## Oryctolagus cuniculus PSMD14 (26S proteasome regulatory subunit RPN11) [A0A5F9C434]

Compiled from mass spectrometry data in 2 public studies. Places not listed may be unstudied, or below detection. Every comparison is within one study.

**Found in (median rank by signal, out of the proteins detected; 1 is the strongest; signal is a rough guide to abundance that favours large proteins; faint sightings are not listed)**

heart left ventricle  #1000 of 4300 (1 study)
liver (Oryctolagus cuniculus with Rabbit haemorrhagic disease virus)  #580 of 1200 (1 study)
liver  #680 of 1100 (1 study)